## Vesicle-associated membrane protein 2 (vamp2) in Danio rerio

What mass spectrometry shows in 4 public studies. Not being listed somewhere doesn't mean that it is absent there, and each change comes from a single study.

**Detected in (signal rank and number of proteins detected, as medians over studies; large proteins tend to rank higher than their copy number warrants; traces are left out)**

telencephalon  rank 31 of 700 (1 study)
tectum and habenula  rank 84 of 720 (1 study)
eye  rank 170 of 2700 (1 study)
medulla oblongata  rank 94 of 580 (1 study)
atrium  rank 1300 of 5300 (1 study)
ventricle  rank 1400 of 5000 (1 study)

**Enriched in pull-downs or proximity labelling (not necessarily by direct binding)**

AHA-labeled (4 mM, 48 h) vs unlabeled control — BONCAT (DBCO-agarose click) pull-downs from whole zebrafish larvae — 4.8× (n=3)